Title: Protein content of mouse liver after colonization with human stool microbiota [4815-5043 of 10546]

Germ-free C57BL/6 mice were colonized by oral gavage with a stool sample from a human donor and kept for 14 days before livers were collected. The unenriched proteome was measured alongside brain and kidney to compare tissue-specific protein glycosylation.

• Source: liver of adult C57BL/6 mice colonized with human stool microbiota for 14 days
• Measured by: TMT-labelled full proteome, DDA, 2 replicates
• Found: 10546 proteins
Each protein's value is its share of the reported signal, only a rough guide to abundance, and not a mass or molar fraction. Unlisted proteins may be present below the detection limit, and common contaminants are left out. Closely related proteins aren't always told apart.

Bridging integrator 2 (Bin2) [D3Z6Q9]: 15 ppm; Dipeptidyl peptidase 8 (Dpp8) [Q80YA7]: 15 ppm; Thioredoxin reductase-like selenoprotein T (Selenot) [P62342]: 15 ppm; Vacuolar protein sorting-associated protein 37A (Vps37a) [Q8CHS8]: 15 ppm; Oxysterol-binding protein-related protein 2 (Osbpl2) [Q8BX94]: 15 ppm; Complement C1q subcomponent subunit B (C1qb) [P14106]: 15 ppm; General transcription factor 3C polypeptide 5 (Gtf3c5) [Q8R2T8]: 15 ppm; Intermembrane lipid transfer protein VPS13B (Vps13b) [Q80TY5]: 15 ppm; Bystin (Bysl) [O54825]: 15 ppm; Serine/threonine-protein phosphatase 2A 55 kDa regulatory subunit B delta isoform (Ppp2r2d) [Q925E7]: 15 ppm; Protein-arginine deiminase type-2 (Padi2) [Q08642]: 15 ppm; Biogenesis of lysosome-related organelles complex 1 subunit 5 (Bloc1s5) [Q8R015]: 15 ppm; Mortality factor 4-like protein 1 (Morf4l1) [P60762]: 15 ppm; Protein NDRG3 (Ndrg3) [Q9QYF9]: 15 ppm; Partitioning defective 3 homolog B (Pard3b) [Q9CSB4]: 15 ppm; NEDD4-like E3 ubiquitin-protein ligase WWP2 (Wwp2) [Q9DBH0]: 15 ppm; HEAT repeat-containing protein 5A (Heatr5a) [Q5PRF0]: 15 ppm; Semaphorin-7A (Sema7a) [Q9QUR8]: 15 ppm; Threonine synthase-like 1 (Thnsl1) [Q8BH55]: 15 ppm; CCAAT/enhancer-binding protein alpha (Cebpa) [P53566]: 14 ppm; Protein SAAL1 (Saal1) [Q9D2C2]: 14 ppm; Mitogen-activated protein kinase kinase kinase 2 (Map3k2) [Q61083]: 14 ppm; Transcription termination factor 2, mitochondrial (Mterf2) [Q8BKY8]: 14 ppm; SH2B adapter protein 1 (Sh2b1) [Q91ZM2]: 14 ppm; Splicing factor, suppressor of white-apricot homolog (Sfswap) [Q3USH5]: 14 ppm; ORM1-like protein 3 (Ormdl3) [Q9CPZ6]: 14 ppm; Peroxisomal membrane protein PEX13 (Pex13) [Q9D0K1]: 14 ppm.
RAD50-interacting protein 1 (Rint1) [Q8BZ36]: 14 ppm; General transcription factor IIF subunit 2 (Gtf2f2) [Q8R0A0]: 14 ppm; Complex I assembly factor TMEM126B, mitochondrial (Tmem126b) [Q9D1R1]: 14 ppm; UPF0606 protein KIAA1549 (Kiaa1549) [Q68FD9]: 14 ppm; Transmembrane protein with metallophosphoesterase domain (Tmppe) [D3Z286]: 14 ppm; Glutathione hydrolase 5 proenzyme (Ggt5) [Q9Z2A9]: 14 ppm; Phospholipid-transporting ATPase IF (Atp11b) [Q6DFW5]: 14 ppm; mRNA (2'-O-methyladenosine-N(6)-)-methyltransferase (Pcif1) [P59114]: 14 ppm; Multimerin-2 (Mmrn2) [A6H6E2]: 14 ppm; Myoglobin (Mb) [P04247]: 14 ppm; MAP/microtubule affinity-regulating kinase 4 (Mark4) [Q8CIP4]: 14 ppm; Endonuclease/exonuclease/phosphatase family domain-containing protein 1 (Eepd1) [Q3TGW2]: 14 ppm; Dynactin subunit 5 (Dctn5) [Q9QZB9]: 14 ppm; Probable cytosolic iron-sulfur protein assembly protein CIAO1 (Ciao1) [Q99KN2]: 14 ppm; Nucleolar protein 8 (Nol8) [Q3UHX0]: 14 ppm; Small ribosomal subunit protein uS17m (Mrps17) [Q9CQE3]: 14 ppm; Integral membrane protein 2B (Itm2b) [O89051]: 14 ppm; Sodium/hydrogen exchanger 1 (Slc9a1) [Q61165]: 14 ppm; Phospholipase D1 (Pld1) [Q9Z280]: 14 ppm; Coagulation factor IX (F9) [P16294]: 14 ppm; WD repeat-containing protein 3 (Wdr3) [Q8BHB4]: 14 ppm; Pre-mRNA-splicing factor 38B (Prpf38b) [Q80SY5]: 14 ppm; Putative divalent cation/proton antiporter TMEM165 (Tmem165) [P52875]: 14 ppm; Enhancer of mRNA-decapping protein 3 (Edc3) [Q8K2D3]: 14 ppm; Deubiquitinase OTUD6B (Otud6b) [Q8K2H2]: 14 ppm; Ras-related protein Rab-4B (Rab4b) [Q91ZR1]: 14 ppm; Splicing factor Cactin (Cactin) [Q9CS00]: 14 ppm.
Arf-GAP with GTPase, ANK repeat and PH domain-containing protein 3 (Agap3) [Q8VHH5]: 14 ppm; Peptidyl-prolyl cis-trans isomerase E (Ppie) [Q9QZH3]: 14 ppm; Electroneutral sodium bicarbonate exchanger 1 (Slc4a8) [Q8JZR6]: 14 ppm; UAP56-interacting factor (Fyttd1) [Q91Z49]: 14 ppm; Protein LSM14 homolog B (Lsm14b) [Q8CGC4]: 14 ppm; Low-density lipoprotein receptor-related protein 1B (Lrp1b) [Q9JI18]: 14 ppm; Oligosaccharyltransferase complex subunit OSTC (Ostc) [Q78XF5]: 14 ppm; Zinc finger, MYND-type-containing 8 (Zmynd8) [A2A484]: 14 ppm; General transcription factor 3C polypeptide 4 (Gtf3c4) [Q8BMQ2]: 14 ppm; Integrator complex subunit 3 (Ints3) [Q7TPD0]: 14 ppm; Signal-transducing adaptor protein 2 (Stap2) [Q8R0L1]: 14 ppm; Stonin-1 (Ston1) [Q8CDJ8]: 14 ppm; Glutamate receptor ionotropic, NMDA 2A (Grin2a) [P35436]: 14 ppm; Multifunctional procollagen lysine hydroxylase and glycosyltransferase LH3 (Plod3) [Q9R0E1]: 14 ppm; Insulin-like growth factor-binding protein 7 (Igfbp7) [Q61581]: 14 ppm; StAR-related lipid transfer protein 7, mitochondrial (Stard7) [Q8R1R3]: 14 ppm; Exportin-6 (Xpo6) [Q924Z6]: 14 ppm; Metabotropic glutamate receptor 2 (Grm2) [Q14BI2]: 14 ppm; Protein FAM3C (Fam3c) [Q91VU0]: 14 ppm; Bcl-2-like protein 1 (Bcl2l1) [Q64373]: 14 ppm; Nucleus accumbens-associated protein 2 (Nacc2) [Q9DCM7]: 14 ppm; Lysine-specific demethylase 2A (Kdm2a) [P59997]: 14 ppm; Alpha-ketoglutarate-dependent dioxygenase FTO (Fto) [Q8BGW1]: 14 ppm; Structural maintenance of chromosomes protein 2 (Smc2) [Q8CG48]: 14 ppm; Caskin-2 (Caskin2) [Q8VHK1]: 14 ppm; Rho GTPase-activating protein 44 (Arhgap44) [Q5SSM3]: 14 ppm; RalBP1-associated Eps domain-containing protein 2 (Reps2) [Q80XA6]: 14 ppm.
Pleckstrin homology domain-containing family O member 2 (Plekho2) [Q8K124]: 14 ppm; Galectin-3 (Lgals3) [P16110]: 14 ppm; Histone-lysine N-methyltransferase SETDB1 (Setdb1) [O88974]: 14 ppm; Peroxisomal succinyl-coenzyme A thioesterase (Acot4) [Q8BWN8]: 14 ppm; Ethanolamine kinase 1 (Etnk1) [Q9D4V0]: 14 ppm; Cytosolic iron-sulfur assembly component 2B (Ciao2b) [Q9D187]: 14 ppm; Probable thioesterase PNKD (Pnkd) [Q69ZP3]: 14 ppm; Rho guanine nucleotide exchange factor 33 (Arhgef33) [Q8BW86]: 14 ppm; Sorting nexin-7 (Snx7) [Q9CY18]: 14 ppm; Large ribosomal subunit protein uL23m (Mrpl23) [O35972]: 14 ppm; TBC1 domain family member 2B (Tbc1d2b) [Q3U0J8]: 14 ppm; Zinc finger CCCH domain-containing protein 13 (Zc3h13) [E9Q784]: 14 ppm; Zinc finger FYVE domain-containing protein 16 (Zfyve16) [Q80U44]: 14 ppm; Nuclease EXOG, mitochondrial (Exog) [Q8C163]: 14 ppm; Protein Njmu-R1 (Q9CYI0): 14 ppm; Syntaxin-3 (Stx3) [Q64704]: 14 ppm; Ubiquinol-cytochrome c reductase complex assembly factor 1 (Uqcc1) [Q9CWU6]: 14 ppm; Cadherin EGF LAG seven-pass G-type receptor 2 (Celsr2) [Q9R0M0]: 14 ppm; Papillary Renal Cell carcinoma (Translocation-associated) (Prcc) [Q9EQC8]: 14 ppm; Glutamate receptor 3 (Gria3) [Q9Z2W9]: 14 ppm; Ragulator complex protein LAMTOR3 (Lamtor3) [O88653]: 14 ppm; Fibrillin-1 (Fbn1) [Q61554]: 14 ppm; Protein angel homolog 2 (Angel2) [Q8K1C0]: 14 ppm; Integrator complex subunit 7 (Ints7) [Q7TQK1]: 14 ppm; Protein Wiz (Wiz) [O88286]: 14 ppm; Solute carrier family 22 member 2 (Slc22a2) [O70577]: 14 ppm; F-box only protein 21 (Fbxo21) [Q8VDH1]: 14 ppm.
Histone deacetylase 11 (Hdac11) [Q91WA3]: 14 ppm; Amyloid-beta A4 precursor protein-binding family A member 1 (Apba1) [B2RUJ5]: 14 ppm; Kelch-like ECH-associated protein 1 (Keap1) [Q9Z2X8]: 14 ppm; Pleckstrin homology domain-containing family G member 3 (Plekhg3) [Q4VAC9]: 14 ppm; Oxysterol-binding protein-related protein 11 (Osbpl11) [Q8CI95]: 14 ppm; Protein O-mannosyl-transferase 1 (Pomt1) [Q8R2R1]: 14 ppm; Protein sidekick-2 (Sdk2) [Q6V4S5]: 14 ppm; Diacylglycerol kinase iota (Dgki) [D3YWQ0]: 14 ppm; Diacylglycerol kinase theta (Dgkq) [Q6P5E8]: 14 ppm; Polyribonucleotide 5'-hydroxyl-kinase Clp1 (Clp1) [Q99LI9]: 14 ppm; Lactotransferrin (Ltf) [P08071]: 14 ppm; YTH domain-containing family protein 1 (Ythdf1) [P59326]: 14 ppm; Ragulator complex protein LAMTOR5 (Lamtor5) [Q9D1L9]: 14 ppm; E1A-binding protein p400 (Ep400) [Q8CHI8]: 14 ppm; PDZ and LIM domain protein 7 (Pdlim7) [Q3TJD7]: 14 ppm; General transcription factor 3C polypeptide 2 (Gtf3c2) [Q8BL74]: 14 ppm; PIH1 domain-containing protein 1 (Pih1d1) [Q9CQJ2]: 14 ppm; Pleckstrin homology-like domain family A member 1 (Phlda1) [Q62392]: 14 ppm; Nucleoside diphosphate kinase homolog 7 (Nme7) [Q9QXL8]: 14 ppm; Protein WWC2 (Wwc2) [Q6NXJ0]: 14 ppm; COX assembly mitochondrial protein homolog (Cmc1) [Q9CPZ8]: 14 ppm; TLC domain-containing protein 2 (Tlcd2) [Q8VC26]: 14 ppm; eEF1A lysine and N-terminal methyltransferase (Mettl13) [Q91YR5]: 14 ppm; CXXC-type zinc finger protein 1 (Cxxc1) [Q9CWW7]: 14 ppm; Sphingomyelin phosphodiesterase (Smpd1) [Q04519]: 14 ppm; Dual specificity mitogen-activated protein kinase kinase 5 (Map2k5) [Q9WVS7]: 14 ppm; RNA polymerase II subunit A C-terminal domain phosphatase SSU72 (Ssu72) [Q9CY97]: 14 ppm.
UPF3 regulator of nonsense transcripts homolog B (yeast) (Upf3b) [Q3ULL6]: 14 ppm; cAMP-dependent protein kinase catalytic subunit beta (Prkacb) [P68181]: 14 ppm; BRISC and BRCA1-A complex member 2 (Babam2) [Q8K3W0]: 14 ppm; Peptide chain release factor 1-like, mitochondrial (Mtrf1l) [Q8BJU9]: 14 ppm; Cadherin-11 (Cdh11) [P55288]: 14 ppm; Choline/ethanolaminephosphotransferase 1 (Cept1) [Q8BGS7]: 14 ppm; EARP and GARP complex-interacting protein 1 (Eipr1) [Q8K0G5]: 14 ppm; Cytoplasmic 60S subunit biogenesis factor ZNF622 (Znf622) [Q91VY9]: 14 ppm; CD151 antigen (Cd151) [O35566]: 14 ppm; Dyslexia-associated protein KIAA0319-like protein (Kiaa0319l) [Q8K135]: 14 ppm; Transcobalamin-2 (Tcn2) [O88968]: 14 ppm; Tumor protein D52 (Tpd52) [Q62393]: 14 ppm; Junctional adhesion molecule C (Jam3) [Q9D8B7]: 14 ppm; TBC1 domain family, member 22B (Tbc1d22b) [Q80VE5]: 14 ppm; Syntaxin-binding protein 6 (Stxbp6) [Q8R3T5]: 14 ppm; Ribosome production factor 2 homolog (Rpf2) [Q9JJ80]: 14 ppm; D-aminoacyl-tRNA deacylase 2 (Dtd2) [Q8BHA3]: 14 ppm; Beta-galactosidase-1-like protein (Glb1l) [Q8VC60]: 14 ppm; YTH domain-containing protein 1 (Ythdc1) [E9Q5K9]: 14 ppm; Enolase-phosphatase E1 (Enoph1) [Q8BGB7]: 14 ppm; S phase cyclin A-associated protein in the ER (Scaper) [F8VQ70]: 14 ppm; Sarcoplasmic/endoplasmic reticulum calcium ATPase 3 (Atp2a3) [Q64518]: 14 ppm; Factor VII-activating protease (Habp2) [Q8K0D2]: 14 ppm; Nuclear pore glycoprotein p62 (Nup62) [Q63850]: 14 ppm; U5 small nuclear ribonucleoprotein TSSC4 (Tssc4) [Q9JHE7]: 14 ppm; Rho GTPase-activating protein 10 (Arhgap10) [Q6Y5D8]: 14 ppm; Nitric oxide-associated protein 1 (Noa1) [Q9JJG9]: 14 ppm.
MISP family member 3 (Misp3) [A0A087WQ89]: 14 ppm; WD repeat domain 36 (Wdr36) [Q3TAQ9]: 14 ppm; Bromodomain-containing protein 2 (Brd2) [Q7JJ13]: 14 ppm; Immunoglobulin heavy variable 1-31 (Ighv1-31) [A0A075B5V1]: 14 ppm; Coiled-coil domain-containing protein 86 (Ccdc86) [Q9JJ89]: 14 ppm; Histone lysine acetyltransferase CREBBP (Crebbp) [P45481]: 14 ppm; Transcription initiation factor TFIID subunit 6 (Taf6) [Q62311]: 14 ppm; Ig gamma-3 chain C region (P03987): 14 ppm; T-cell activation inhibitor, mitochondrial (TCAIM) [Q66JZ4]: 14 ppm; Rab-like protein 3 (Rabl3) [Q9D4V7]: 14 ppm; Endonuclease domain-containing 1 protein (Endod1) [Q8C522]: 14 ppm; Target of rapamycin complex subunit LST8 (Mlst8) [Q9DCJ1]: 14 ppm; Vitamin K epoxide reductase complex subunit 1 (Vkorc1) [Q9CRC0]: 14 ppm; Nectin-2 (Nectin2) [P32507]: 14 ppm; Ras-related GTP-binding protein A (Rraga) [Q80X95]: 14 ppm; Cell death regulator Aven (Aven) [Q9D9K3]: 14 ppm; Sialate O-acetylesterase (Siae) [P70665]: 13 ppm; Protein KTI12 homolog (Kti12) [Q9D1R2]: 13 ppm; Ubiquitin-associated domain-containing protein 2 (Ubac2) [Q8R1K1]: 13 ppm; E3 ubiquitin-protein ligase TRIM9 (Trim9) [Q8C7M3]: 13 ppm; Rab11 family-interacting protein 1 (Rab11fip1) [Q9D620]: 13 ppm; Ubiquitin-like protein 5 (Ubl5) [Q9EPV8]: 13 ppm; Rab11 family-interacting protein 2 (Rab11fip2) [G3XA57]: 13 ppm; Sequestosome-1 (Sqstm1) [Q64337]: 13 ppm; Transient receptor potential cation channel, subfamily M, member 3 (Trpm3) [J9S314]: 13 ppm; E3 ubiquitin-protein ligase RNF25 (Rnf25) [Q9QZR0]: 13 ppm; V-type proton ATPase subunit C 2 (Atp6v1c2) [Q99L60]: 13 ppm.
Annexin A13 (Anxa13) [Q99JG3]: 13 ppm; LIM and senescent cell antigen-like-containing domain protein 2 (Lims2) [Q91XD2]: 13 ppm; Zinc finger protein 592 (Znf592) [Q8BHZ4]: 13 ppm; Calcium-activated potassium channel subunit alpha-1 (Kcnma1) [Q08460]: 13 ppm; Serine/threonine-protein phosphatase 2A 56 kDa regulatory subunit gamma isoform (Ppp2r5c) [Q60996]: 13 ppm; Long-chain fatty acid transport protein 1 (Slc27a1) [Q60714]: 13 ppm; Uncharacterized protein C2orf72 homolog (Q9CYS6): 13 ppm; Protein IMPACT (Impact) [O55091]: 13 ppm; Isochorismatase domain-containing protein 2B (Isoc2b) [Q9DCC7]: 13 ppm; ATP-binding cassette sub-family C member 9 (Abcc9) [P70170]: 13 ppm; Ras-responsive element-binding protein 1 (Rreb1) [Q3UH06]: 13 ppm; Vascular non-inflammatory molecule 3 (Vnn3) [Q9QZ25]: 13 ppm; Janus kinase and microtubule-interacting protein 3 (Jakmip3) [Q5DTN8]: 13 ppm; KN motif and ankyrin repeat domain-containing protein 3 (Kank3) [Q9Z1P7]: 13 ppm; NAD(+) hydrolase SARM1 (Sarm1) [Q6PDS3]: 13 ppm; Cytokine receptor-like factor 3 (Crlf3) [Q9Z2L7]: 13 ppm; Large ribosomal subunit protein uL14m (Mrpl14) [Q9D1I6]: 13 ppm; NADH-ubiquinone oxidoreductase chain 1 (Mtnd1) [P03888]: 13 ppm; Soluble calcium-activated nucleotidase 1 (Cant1) [Q8VCF1]: 13 ppm; 3222402P14Rik protein (Ppp2r3a) [B2RXC8]: 13 ppm; Glia-derived nexin (Serpine2) [Q07235]: 13 ppm; Tyrosine 3-monooxygenase (Th) [P24529]: 13 ppm; Ankyrin repeat domain-containing protein SOWAHB (Sowahb) [Q8BZW2]: 13 ppm; SHC-transforming protein 1 (Shc1) [P98083]: 13 ppm; Cyclic GMP-AMP phosphodiesterase SMPDL3A (Smpdl3a) [P70158]: 13 ppm; RNA-binding protein NOB1 (Nob1) [Q8BW10]: 13 ppm; Threonylcarbamoyladenosine tRNA methylthiotransferase (Cdkal1) [Q91WE6]: 13 ppm.
Centrosomal protein of 76 kDa (Cep76) [Q0VEJ0]: 13 ppm; DNA-directed RNA polymerase subunit (Polr3a) [B2RXC6]: 13 ppm; Cyclin-dependent kinase 7 (Cdk7) [Q03147]: 13 ppm; COMM domain-containing protein 9 (Commd9) [Q8K2Q0]: 13 ppm; Junctional cadherin 5-associated protein (Jcad) [Q5DTX6]: 13 ppm; RNA-binding motif, single-stranded-interacting protein 1 (Rbms1) [Q91W59]: 13 ppm; Islet cell autoantigen 1 (Ica1) [P97411]: 13 ppm; Anaphase-promoting complex subunit 2 (Anapc2) [Q8BZQ7]: 13 ppm; AP-3 complex subunit mu-2 (Ap3m2) [Q8R2R9]: 13 ppm; Complement C1r subcomponent-like protein (C1rl) [Q3UZ09]: 13 ppm; Ubiquitin carboxyl-terminal hydrolase CYLD (Cyld) [Q80TQ2]: 13 ppm; Serine/threonine-protein phosphatase 2A 65 kDa regulatory subunit A beta isoform (Ppp2r1b) [Q7TNP2]: 13 ppm; Palmitoyl thioesterase CPT1C (Cpt1c) [Q8BGD5]: 13 ppm.